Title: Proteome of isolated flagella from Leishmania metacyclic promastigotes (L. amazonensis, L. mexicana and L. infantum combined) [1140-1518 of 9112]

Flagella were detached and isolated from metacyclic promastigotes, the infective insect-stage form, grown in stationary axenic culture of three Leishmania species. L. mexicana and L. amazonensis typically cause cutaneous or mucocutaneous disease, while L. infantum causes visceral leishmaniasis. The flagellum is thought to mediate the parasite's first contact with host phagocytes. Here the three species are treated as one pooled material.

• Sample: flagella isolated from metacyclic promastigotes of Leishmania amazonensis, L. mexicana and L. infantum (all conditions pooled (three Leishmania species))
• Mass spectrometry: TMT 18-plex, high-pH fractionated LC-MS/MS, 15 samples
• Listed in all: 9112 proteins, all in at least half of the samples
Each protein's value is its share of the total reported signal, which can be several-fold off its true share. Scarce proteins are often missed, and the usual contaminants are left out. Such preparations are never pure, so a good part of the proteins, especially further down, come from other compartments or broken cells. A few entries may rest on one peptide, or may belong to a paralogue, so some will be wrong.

rank	gene	name	abundance (%)
1140	LINF_100015700	Hypothetical_protein_-_conserved	0.021
1141	LINJ_27_0500	Putative calpain-like cysteine peptidase	0.021
1142	LINJ_36_6560	Glucose transporter, lmgt1	0.021
1143	CGC20_2850	TerD domain family protein	0.021
1144	LINF_220018900	Hypothetical_protein_-_conserved	0.021
1145	LDHU3_27.0680	Calpain-like_cysteine_peptidase_putative/GeneDB:L mjF.27.0490/GeneDB:LmjF.27.0500/GeneDB:LmjF.27.0510	0.021
1146	LDBPK_282050	Zinc transporter 3, putative	0.021
1147	PGKB	Phosphoglycerate kinase	0.021
1148	A0A023HHG2	Actin-related protein 1	0.021
1149	LMXM_36_1380	Uncharacterized protein	0.021
1150	LMXM_24_2250	Putative fatty-acid desaturase	0.021
1151	CGC20_10830	Axonemal dynein light chain family protein	0.021
1152	LBRM_33_1010	Beta-tubulin	0.02
1153	LDBPK_101280	Flagellar protofilament ribbon protein-like protein	0.02
1154	LMXM_14_1100	Putative kinesin K39	0.02
1155	LINJ_09_1350	Uncharacterized protein	0.02
1156	CGC20_10175	Hypothetical_protein_conserved	0.02
1157	LINJ_33_2370	Uncharacterized protein	0.02
1158	LINF_100012700	Hypothetical_protein_-_conserved	0.02
1159	CGC21_20615	Calpain-like cysteine peptidase, putative	0.02
1160	LMXM_36_4170	Putative oxidoreductase	0.02
1161	LMXM_23_1510	V-type proton ATPase subunit a	0.02
1162	LMXM_22_1280	Uncharacterized protein	0.02
1163	CGC20_23445	Flagellar attachment zone protein	0.02
1164	LMXM_18_1210	proline--tRNA ligase	0.02
1165	LINF_280029400	Glycosomal_membrane_protein_-_putative	0.02
1166	LINF_300032600	Small_glutamine-rich_tetratricopeptide_repeat_protein_-_putative	0.02
1167	LINF_060011800	Putative_Phosphatase /Protein_of_uncharacterized_function_DUF89_-_putative	0.02
1168	LMXM_07_0740	EF-hand domain-containing protein	0.02
1169	LMXM_08_0960	Uncharacterized protein	0.02
1170	LDHU3_14.1260	Tc40_antigen-like/GeneDB:LmjF.14.0930	0.02
1171	LMXM_20_1520	DUF4456 domain-containing protein	0.02
1172	LMXM_28_1190	Copine i-like protein	0.02
1173	CGC21_37495	SPRY domain-containing protein	0.02
1174	LMXM_31_2550	Putative AMP deaminase	0.02
1175	LINF_160018400	Hypothetical_protein_-_conserved	0.02
1176	LINF_160022200	Prohibitin	0.02
1177	LMXM_34_0320	serine C-palmitoyltransferase	0.02
1178	LDBPK_161170	Tyrosyl or methionyl-tRNA synthetase-like protein	0.02
1179	LMXM_29_2900	Putative aldehyde dehydrogenase	0.02
1180	LINF_230026500	Nucleoside_2-deoxyribosyltransferase_-_putative	0.02
1181	LMXM_10_0900	Uncharacterized protein	0.02
1182	LMXM_07_0060	Putative cytochrome c1, heme protein, mitochondrial	0.02
1183	LMXM_05_0030	Putative small GTP-binding protein	0.02
1184	CGC20_24210	S-methyl-5'-thioadenosine phosphorylase	0.02
1185	LMXM_29_3600	Putative ATP synthase, epsilon chain	0.02
1186	LMXM_26_1550	Trifunctional enzyme alpha subunit, mitochondrial-like protein	0.02
1187	LMXM_33_4130	ER membrane protein complex subunit 1	0.02
1188	LMXM_20_1350	Coatomer subunit beta	0.02
1189	LMXM_33_2290	Putative G-actin binding protein (Putative twinfilin)	0.02
1190	LINF_270027100	GMP-PDE_-_delta_subunit_-_putative	0.02
1191	LMXM_27_0670	Putative amino acid permease	0.02
1192	LINJ_22_1280	peptidylprolyl isomerase	0.02
1193	LINF_270012500	Hypothetical_protein_-_conserved	0.02
1194	CGC21_3240	Peptidase M41 family protein	0.02
1195	LINF_280019600	Haloacid_dehalogenase-like_hydrolase-like_protein	0.02
1196	LMXM_16_1530	Putative endoplasmic reticulum oxidoreductin	0.02
1197	LMXM_12_1200	Uncharacterized protein	0.02
1198	LINJ_28_0310	Putative ribonuclease II-like protein	0.02
1199	CGC20_6780	Intraflagellar transport (IFT) protein, putative	0.02
1200	LMXM_30_0680	C2 domain-containing protein	0.02
1201	CGC21_28190	AAA domain (Cdc48 subfamily) protein	0.019
1202	LMXM_23_0570	MYCBP-associated protein	0.019
1203	CGC20_10940	WD domain, G-beta repeat family protein	0.019
1204	LMXM_28_0560	VPS37 C-terminal domain-containing protein	0.019
1205	LMXM_34_5040	Polyadenylate-binding protein	0.019
1206	LMXM_22_1460	I/6 autoantigen-like protein	0.019
1207	Q6PUM2	Folate transporter FT1	0.019
1208	LMXM_21_1566	TRAF3-interacting protein 1 N-terminal domain-containing protein	0.019
1209	LMXM_09_0840	Metal-dependent protein hydrolase	0.019
1210	LMXM_04_0960	Putative adenylate kinase	0.019
1211	LMXM_06_0950	glutamine--fructose-6-phosphate transaminase (isomerizing)	0.019
1212	LINF_260008200	C-1-tetrahydrofolate_synthase_-_cytoplasmic_-_putative	0.019
1213	LINJ_24_2070	Uncharacterized protein	0.019
1214	LMXM_17_0440	Uncharacterized protein	0.019
1215	LMXM_29_1120	Importin subunit alpha	0.019
1216	LdCL_160005200	adenylate kinase	0.019
1217	LINJ_30_2380	ADP-ribosylation factor-like protein	0.019
1218	LMXM_36_6010	Flagellum transition zone component	0.019
1219	LMXM_31_2900	ODAD1 central coiled coil region domain-containing protein	0.019
1220	LINF_280033400	IQ_calmodulin-binding_motif_containing_protein_-_putative	0.019
1221	LMXM_06_0270	Uncharacterized protein	0.019
1222	LMXM_31_0870	phenylalanine--tRNA ligase	0.019
1223	LINJ_24_0100	Uncharacterized protein	0.019
1224	LMXM_29_1770	Intraflagellar transport complex B protein 46 C terminal	0.019
1225	LMXM_06_0260	Putative 5'-3' exonuclease	0.019
1226	LMXM_19_0800	Putative ABC transporter	0.019
1227	LMXM_31_1500	Putative ATP-dependent zinc metallopeptidase	0.019
1228	LMXM_07_0270	Acetylornithine deacetylase-like protein	0.019
1229	CGC21_4120	Leucine Rich repeat family protein	0.019
1230	CGC20_12185	Leucine Rich repeat family protein	0.019
1231	LMXM_24_0520	Putative DNAJ domain protein	0.019
1232	CGC20_1280	Radial spokehead-like family protein	0.019
1233	LMXM_28_2620	Coatomer subunit gamma	0.019
1234	LgM4147LRVhigh.28.01550.00010	Putative elongation factor G2-like protein	0.019
1235	LINJ_32_2020	Uncharacterized protein	0.019
1236	LMXM_08_29_0700	Uncharacterized protein	0.019
1237	CGC20_15545	RNA helicase	0.019
1238	LINF_080009800	Small_ubiquitin_protein_-_putative	0.019
1239	LMXM_05_1140	V-type proton ATPase subunit	0.019
1240	LMXM_32_1630	Peptidyl-prolyl cis-trans isomerase	0.019
1241	LMXM_12_1130	NADH:flavin oxidoreductase/NADH oxidase,putative	0.019
1242	LMXM_20_1310	Putative calpain-like cysteine peptidase	0.019
1243	LMXM_30_2610	DNA-directed RNA polymerase subunit	0.019
1244	CGC20_26405	pyruvate dehydrogenase (acetyl-transferring)	0.019
1245	LMXM_31_3160	Leucine-rich repeat protein (LRRP)	0.019
1246	HSP83	Heat shock protein 83-1	0.019
1247	LINF_080013000	Hypothetical_protein_-_conserved	0.019
1248	LINF_070012000	Hypothetical_protein_-_conserved	0.019
1249	LMXM_25_1770	Putative 3-oxo-5-alpha-steroid 4-dehydrogenase	0.019
1250	F6MDM5	3'-nucleotidase/nuclease	0.019
1251	CGC21_5930	Proteasome activator PA28 C-terminal domain-containing protein	0.019
1252	LMJF_24_0730	signal-recognition-particle GTPase	0.018
1253	LMXM_08_29_0020	FACT complex subunit	0.018
1254	CGC20_18980	Serine/threonine-protein kinase TOR	0.018
1255	LMXM_29_3090	RNA-binding protein 42 (RNA-binding motif protein 42)	0.018
1256	LMXM_24_1310	Uncharacterized protein	0.018
1257	LMXM_29_0880	Adenosine kinase	0.018
1258	cMDH	Malate dehydrogenase	0.018
1259	CGC20_37580	Mak10 subunit, NatC N(Alpha)-terminal acetyltransferase family protein	0.018
1260	LMXM_08_29_1470	Uncharacterized protein	0.018
1261	CGC20_34965	Leucine Rich repeat family protein	0.018
1262	LMXM_03_0430	Putative 60S acidic ribosomal protein P2	0.018
1263	LdCL_010009900	Long-chain-fatty-acid-CoA ligase, putative	0.018
1264	EIF6	Eukaryotic translation initiation factor 6	0.018
1265	LINJ_33_0110	Uncharacterized protein	0.018
1266	CGC20_22025	non-specific serine/threonine protein kinase	0.018
1267	CGC21_0680	60Kd inner membrane family protein	0.018
1268	LMXM_26_0430	Cytosolic Fe-S cluster assembly factor NUBP2 homolog	0.018
1269	LDHU3_31.0030	5-methyltetrahydropteroyltriglutamate--homocysteine S-methyltransferase	0.018
1270	LMXM_21_0190	Globin family profile domain-containing protein	0.018
1271	LMXM_28_0930	Archaic translocase outer mitochondrial membrane 46 kDa subunit	0.018
1272	LINJ_32_0660	Uncharacterized protein	0.018
1273	LINJ_33_3320	Uncharacterized protein	0.018
1274	LMXM_28_1710	Uncharacterized protein	0.018
1275	LMXM_08_29_2800	Inosine/uridine-preferring nucleoside hydrolase domain-containing protein	0.018
1276	LMXM_18_1010	Dynein light chain roadblock	0.018
1277	LINJ_09_0920	Uncharacterized protein	0.018
1278	LMXM_26_0500	Uncharacterized protein	0.018
1279	LDBPK_303480	Protein mkt1, putative	0.018
1280	LINF_140006700	Carboxypeptidase_-_putative	0.018
1281	LMXM_13_1470	Uncharacterized protein	0.018
1282	LINF_140016900	Protein_kinase_-_putative	0.018
1283	LINJ_18_1440	Uncharacterized protein	0.018
1284	LINJ_28_0660	non-specific serine/threonine protein kinase	0.018
1285	LMXM_25_0500	RNA-binding protein, putative, UPB2	0.018
1286	LMXM_09_1050	MSP domain-containing protein	0.018
1287	LINF_350059000	Dynein_heavy_chain_and_region_D6_of_dynein_motor/ Ankyrin_repeats_(3_copies)/Ankyrin_repeat_-_putative	0.018
1288	LMXM_32_0240	Thiol-dependent reductase 1	0.018
1289	NMT	Glycylpeptide N-tetradecanoyltransferase	0.018
1290	LINF_350043000	60S_ribosomal_protein_L27A/L29_-_putative	0.018
1291	LMXM_17_0120	ER membrane protein complex subunit 2	0.018
1292	LMXM_28_1530	Probable eukaryotic initiation factor 4A	0.018
1293	LMXM_29_3170	Meiosis-specific nuclear structural protein 1	0.018
1294	PFR1D	Paraflagellar rod protein 1D	0.018
1295	LINF_280032300	Acyl-CoA_dehydrogenase_-_putative	0.018
1296	LMXM_34_2080	Putative calcium motive P-type ATPase	0.018
1297	LINJ_28_3080	Uncharacterized protein	0.018
1298	LMXM_04_0460	Adenylosuccinate lyase	0.018
1299	LINF_260022300	Hypothetical_protein_-_conserved	0.018
1300	LMXM_03_0030	D-3-phosphoglycerate dehydrogenase-like protein	0.018
1301	LDHU3_30.4430	Hypothetical_protein_conserved	0.018
1302	LMXM_32_2640	LIM zinc-binding domain-containing protein	0.018
1303	LINF_360069000	Haloacid_dehalogenase-like_hydrolase_-_putative	0.018
1304	LMXM_34_0070	Prohibitin	0.017
1305	LMXM_18_0460	Putative tubulin-specific chaperone	0.017
1306	CGC20_28355	ATP synthase (E/31 kDa) subunit family protein	0.017
1307	LMXM_14_0650	Elongation of fatty acids protein	0.017
1308	LdCL_310031900	3'-nucleotidase/nuclease, putative	0.017
1309	LMXM_33_3600	Adenosine kinase	0.017
1310	eEF1B	Elongation factor 1-beta	0.017
1311	CGC20_26225	Succinate--CoA ligase	0.017
1312	LtaPh_2705011	Calpain-like cysteine peptidase, putative	0.017
1313	LMXM_32_1910	Histone-binding protein RBBP4 N-terminal domain-containing protein	0.017
1314	LINF_060007000	Hypothetical_protein_-_conserved	0.017
1315	LMXM_10_1010	Nucleoside phosphorylase-like protein	0.017
1316	LINF_340016700	Uracil_phosphoribosyltransferase_-_putative	0.017
1317	LMXM_34_1830	Lysine decarboxylase-like protein	0.017
1318	LMXM_29_0600	Protein kinase domain-containing protein	0.017
1319	LMXM_29_3150	Translocon-associated protein subunit beta	0.017
1320	LDHU3_30.4130	Homoserine_kinase_putative/GeneDB:LmjF.30.3080	0.017
1321	CGC21_24840	Ubiquitin-fold modifier 1	0.017
1322	LMXM_05_0350	Trypanothione reductase	0.017
1323	LINF_350045300	4E-interacting_protein_-_putative	0.017
1324	LMXM_36_1560	Leucine-rich repeat protein (LRRP)	0.017
1325	LMXM_06_0140	Proteasome subunit beta	0.017
1326	LMXM_18_1625	Uncharacterized protein	0.017
1327	CGC21_21600	ATP pyrophosphate-lyase	0.017
1328	LMXM_06_1270	coproporphyrinogen oxidase	0.017
1329	LMXM_06_0220	EF-hand domain-containing protein	0.017
1330	LMXM_10_0500	Hemagluttinin family protein	0.017
1331	LINF_160019000	Cytochrome_c_-_putative	0.017
1332	LMXM_25_1620	Uncharacterized protein	0.017
1333	LINF_360051900	Hypothetical_protein_-_conserved	0.017
1334	LINJ_11_0820	Uncharacterized protein	0.017
1335	LMXM_36_1630	Clathrin heavy chain	0.017
1336	LDHU3_28.0330	Glycerol-3-phosphate dehydrogenase	0.017
1337	cpb2	CPB2 protein	0.017
1338	LMXM_10_0030	Phosphate transporter	0.017
1339	LINJ_29_2750	Uncharacterized protein	0.017
1340	LMXM_29_2490	Putative heat shock 70-related protein 1, mitochondrial	0.017
1341	LMXM_31_2910	Putative ubiquitin hydrolase	0.017
1342	LMJF_26_1380	Prefoldin subunit 3	0.017
1343	LMXM_29_2760	Translation machinery associated TMA7	0.017
1344	LMXM_24_2160	GP-PDE domain-containing protein	0.017
1345	LMXM_34_2320	Protein kinase domain-containing protein	0.017
1346	LMXM_20_0140	Uncharacterized protein	0.017
1347	LMXM_05_1210	Protein phosphatase type 1 regulator-like protein	0.017
1348	LMXM_24_1315	Peptidyl-prolyl cis-trans isomerase-like protein	0.017
1349	LSCM4_07999	AAA+ ATPase domain-containing protein	0.017
1350	CGC20_35405	DNA-directed RNA polymerase III subunit RPC3	0.017
1351	LINJ_03_0910	Amidohydrolase 3 domain-containing protein	0.017
1352	LMXM_22_1500	Putative ATP-dependent DEAD/H RNA helicase	0.017
1353	LINJ_11_1200	Putative S-phase kinase-associated protein	0.017
1354	LINF_070015200	non-specific serine/threonine protein kinase	0.017
1355	LINJ_04_0800	Uncharacterized protein	0.017
1356	LMXM_06_1050	Protein disulfide isomerase	0.017
1357	LMXM_32_3090	Uncharacterized protein	0.017
1358	CGC21_4350	Inositol monophosphatase family protein	0.017
1359	LMXM_16_0520	Uncharacterized protein	0.017
1360	CGC20_30625	MORN repeat family protein	0.017
1361	CGC20_9410	NAC domain family protein	0.017
1362	LINJ_36_0560	Protein phosphatase 2C-like protein	0.017
1363	LMXM_13_1620	Squalene monooxygenase	0.017
1364	LMXM_17_1400	ubiquitinyl hydrolase 1	0.017
1365	LMXM_29_2580	Reticulon-like protein	0.017
1366	LMXM_02_0360	Putative casein kinase II, alpha chain	0.017
1367	CGC21_35165	GrpE family protein	0.017
1368	LMXM_28_2500	Eukaryotic translation initiation factor,putative	0.017
1369	LMXM_33_2820	Regulatory subunit of protein kinase a-like protein	0.016
1370	CGC21_22040	Ribosomal protein S10	0.016
1371	O43939	Surface protein amastin	0.016
1372	LINF_300037500	3-hydroxy-3-methylglutaryl coenzyme A reductase	0.016
1373	LmxM_27_1380a_1	Large ribosomal subunit protein uL10-like insertion domain-containing protein	0.016
1374	LINF_350027100	60S_ribosomal_protein_L12_-_putative	0.016
1375	LMXM_19_0330	Intraflagellar transport protein 80	0.016
1376	LMXM_32_3210	Coatomer subunit beta'	0.016
1377	LMXM_34_3900	Uncharacterized protein	0.016
1378	LMXM_17_0140	Putative peptidase t (Peptidase t, putative, metallo-peptidase, clanmh,family m20b)	0.016
1379	LMXM_04_0690	Uncharacterized protein	0.016
1380	LMXM_16_1100	200 kDa antigen p200	0.016
1381	LINF_360030600	Glyceraldehyde-3-phosphate dehydrogenase	0.016
1382	LMXM_36_1650	Proteasome subunit beta	0.016
1383	LMXM_31_0410	Uncharacterized protein	0.016
1384	LDHU3_36.0820	Ubiquitin-ribosomal protein eL40 fusion protein	0.016
1385	LMXM_34_2200	Putative RNA-binding protein	0.016
1386	LINF_020011000	Protein_kinase_-_putative	0.016
1387	LMXM_03_0160	Putative ABC transporter protein	0.016
1388	LINF_360026300	Phosphomannomutase	0.016
1389	LMXM_25_0190	Ubiquitin carboxyl-terminal hydrolase	0.016
1390	LMXM_33_3660	Transmembrane 9 superfamily member	0.016
1391	LMXM_29_3420	Uncharacterized protein	0.016
1392	LMXM_36_0320	Proteasome subunit beta	0.016
1393	CGC20_35475	Methyltransferase domain family protein	0.016
1394	LMXM_24_2070	40S ribosomal protein S8	0.016
1395	LMXM_29_3290	Uncharacterized protein	0.016
1396	LMXM_18_0990	UTP--glucose-1-phosphate uridylyltransferase	0.016
1397	CGC20_10550	Anaphase-promoting complex subunit 5/Tetratricopeptide repeat, putative	0.016
1398	LMXM_25_2410	PH domain-containing protein	0.016
1399	LMXM_34_2920	Translin-associated factor X-interacting protein 1 N-terminal domain-containing protein	0.016
1400	LMXM_13_0090	Putative carboxypeptidase (Metallo-peptidase, clan ma(E), family 32)	0.016
1401	LMXM_36_6540	Similarity to endo-1-like protein	0.016
1402	LINJ_18_0020	Diphosphomevalonate decarboxylase	0.016
1403	LMXM_06_1260	Putative pteridine transporter	0.016
1404	LMXM_16_1260	Calponin-homology (CH) domain-containing protein	0.016
1405	CGC21_1395	Protein kinase domain family protein	0.016
1406	LMXM_28_1380	Haloacid dehalogenase-like hydrolase-like protein	0.016
1407	LMXM_09_0365	Uncharacterized protein	0.016
1408	LMXM_05_0830	S-methyl-5'-thioadenosine phosphorylase	0.016
1409	LMXM_10_0180	Putative leucine-rich repeat protein	0.016
1410	LMXM_15_0260	Uncharacterized protein	0.016
1411	LdCL_280024800	Sperm-tail PG-rich repeat family protein	0.016
1412	LINJ_36_0030	Uncharacterized protein	0.016
1413	LMXM_30_0080	C3H1-type domain-containing protein	0.016
1414	LMXM_16_1600	MIF4G domain-containing protein	0.016
1415	LMXM_13_1060	NADH-cytochrome b5 reductase	0.016
1416	LMXM_16_1510	Uncharacterized protein	0.016
1417	LINF_200011900	Serine /threonine_protein_phosphatase_2A_regulatory_subunit_-_putative	0.016
1418	LtaPh_1901600	HTH cro/C1-type domain-containing protein	0.016
1419	LMXM_08_29_2110	UDP-glucose:glycoprotein glucosyltransferase	0.016
1420	LMXM_36_4551	Myosin heavy chain kinase a-like protein	0.016
1421	A0A0R6YBB1	Acetyltransferase-like protein	0.016
1422	lmsap1	Secreted acid phosphatase 1 (SAP1)	0.016
1423	LMXM_28_2580	Putative leucine-rich repeat protein	0.016
1424	LINF_190010300	Methionine aminopeptidase	0.016
1425	LMXM_26_1440	Uncharacterized protein	0.016
1426	CGC20_25905	TPR repeat family protein	0.016
1427	CGC21_8390	Uncharacterized protein	0.016
1428	LMXM_25_0530	Putative ABC transporter	0.016
1429	LINJ_30_1680	Uncharacterized protein	0.016
1430	LdCL_320036600	Ubiquitin hydrolase, putative	0.015
1431	CGC20_8080	Ras family protein	0.015
1432	LINJ_10_1380	Glycosyl hydrolase-like protein	0.015
1433	LINJ_02_0640	Putative mitochondrial carrier protein	0.015
1434	LINF_350026000	Kinesin_-_putative	0.015
1435	LMJF_36_1250	Ribosomal protein S9	0.015
1436	LMXM_02_0550	Uncharacterized protein	0.015
1437	LMXM_30_3060	Iron/zinc transporter protein-like protein	0.015
1438	LMXM_04_0470	60S ribosomal protein L11 (L5, L16)	0.015
1439	LMXM_27_0700	RRM domain-containing protein	0.015
1440	LBRM_13_1510	Dynein heavy chain	0.015
1441	LMXM_09_0600	Putative cyclin 1	0.015
1442	CGC20_12555	mitogen-activated protein kinase kinase	0.015
1443	LMXM_08_29_1520	Nodulin-like domain-containing protein	0.015
1444	LDBPK_050260	Ankyrin repeats (3 copies) family protein	0.015
1445	LINJ_36_5380	Uncharacterized protein	0.015
1446	LDHU3_05.0730	Hypothetical_protein_conserved	0.015
1447	EF-1	Elongation factor-1	0.015
1448	LMXM_36_0110	Uncharacterized protein	0.015
1449	LMXM_09_1520	Uncharacterized protein	0.015
1450	LMXM_36_5130	Uncharacterized protein	0.015
1451	LINJ_06_0220	Uncharacterized protein	0.015
1452	CGC21_29190	Uncharacterized protein	0.015
1453	LMXM_27_2032	Branched-chain-amino-acid aminotransferase	0.015
1454	MDR1	p-glycoprotein	0.015
1455	LMXM_21_0850	Xanthine phosphoribosyltransferase	0.015
1456	LMXM_16_0920	Putative flagellar calcium-binding protein	0.015
1457	LMXM_08_0510	Putative ribose-phosphate pyrophosphokinase	0.015
1458	LMXM_32_2520	UDP-N-acetylglucosamine diphosphorylase	0.015
1459	LMXM_16_0780	Chorein N-terminal domain-containing protein	0.015
1460	LINJ_32_0270	non-specific serine/threonine protein kinase	0.015
1461	LMJF_36_6030	Cilia- and flagella-associated protein 206	0.015
1462	LDHU3_30.4510	Calmodulin-related_protein_putative/GeneDB:LmjF.3 0.3360	0.015
1463	FeSODB1	Superoxide dismutase	0.015
1464	LdCL_180017900	Mitochondrial carrier protein, putative	0.015
1465	LINJ_35_4540	Uncharacterized protein	0.015
1466	LINF_180016700	Ras-related_protein_Rab5A_-_putative	0.015
1467	CGC21_35650	Ras family protein	0.015
1468	LMXM_33_2980	DM10 domain-containing protein	0.015
1469	LINF_300031300	Hypothetical_protein_-_conserved	0.015
1470	LDHU3_25.2470	Tetratricopeptide repeat protein 29	0.015
1471	LMXM_30_2340	Putative p-nitrophenylphosphatase	0.015
1472	CGC20_35010	Glucosamine-6-phosphate isomerase	0.015
1473	LMXM_32_3270	Putative fatty acid desaturase	0.015
1474	LMXM_30_2960	non-specific serine/threonine protein kinase	0.015
1475	LMXM_36_0210	Putative SET domain protein	0.015
1476	LtaPh_2608121	40S ribosomal protein S16, putative	0.015
1477	LdCL_290014500	5-histidylcysteine sulfoxide synthase, putative	0.015
1478	LMXM_36_1450	EF-hand domain-containing protein	0.015
1479	LMXM_34_4750	Glyceraldehyde-3-phosphate dehydrogenase-like protein	0.015
1480	CGC21_31845	Dynein heavy chain and region D6 of dynein motor family protein	0.015
1481	LMXM_29_1450	Putative kinesin	0.015
1482	LINF_340006400	Malate dehydrogenase	0.015
1483	LMXM_24_1730	Protein kinase domain-containing protein	0.015
1484	LMXM_34_4800	AMP deaminase	0.015
1485	LINF_280026000	X-pro_-_dipeptidyl-peptidase_-serine_peptidase_-_Clan_SC_-_family_S15_-_putative	0.015
1486	LINJ_36_3460	Uncharacterized protein	0.015
1487	LMXM_16_0110	Aminoglycoside phosphotransferase domain-containing protein	0.015
1488	LMXM_21_0810	methionine--tRNA ligase	0.015
1489	LINF_360041600	Actin-like_protein_-_putative	0.015
1490	CGC21_4845	Uncharacterized protein	0.015
1491	LMXM_16_1480	Uncharacterized protein	0.015
1492	PDI-2	Protein disulfide-isomerase	0.015
1493	LMXM_19_0560	Calponin-homology (CH) domain-containing protein	0.015
1494	CGC20_12065	IQ calmodulin-binding motif family protein	0.015
1495	LMXM_16_1150	Paraflagellar rod protein	0.015
1496	LMXM_33_1490	Alkaline phosphatase	0.015
1497	LMJF_32_0880	60S ribosomal protein L18a	0.015
1498	CGC21_27620	IQ calmodulin-binding motif family protein	0.015
1499	LMXM_25_0080	Putative poly(A)-binding protein	0.015
1500	LINJ_19_1080	Uncharacterized protein	0.015
1501	LMXM_30_0140	Ubiquitin carboxyl-terminal hydrolase	0.015
1502	LMXM_29_3720	Putative 60S acidic ribosomal protein P2	0.015
1503	LINJ_32_4120	Cyclic nucleotide-binding protein-like protein	0.015
1504	LINF_170018300	Kinesin_-_putative	0.015
1505	LMXM_34_3870	Putative nucleoside diphosphate kinase	0.015
1506	LdCL_170019600	Uncharacterized protein	0.015
1507	LINF_330007100	Metallo-peptidase_-_Clan_MC_-_Family_M14_-_putative	0.015
1508	CGC21_5820	Sperm-tail PG-rich repeat family protein	0.015
1509	LMXM_11_0400	Tubulin-tyrsoine ligase-like protein	0.015
1510	LMXM_10_1250	Glycosyl hydrolase-like protein	0.015
1511	LINF_290006100	Proteasome_regulatory_non-ATPase_subunit_-_putative	0.015
1512	LMXM_36_3675	Putative calmodulin	0.015
1513	LMXM_15_0970	Ubiquitin-like modifier-activating enzyme 5	0.015
1514	LMXM_34_3925	Sperm-tail PG-rich repeat	0.015
1515	LMXM_30_2250	Putative 3,2-trans-enoyl-CoA isomerase, mitochondrial	0.015
1516	CGC20_36795	Cyclophilin type peptidyl-prolyl cis-trans isomerase/CLD family protein	0.015
1517	LINF_070016600	Peptidyl-prolyl cis-trans isomerase	0.015
1518	LINF_100010100	Leishmanolysin	0.015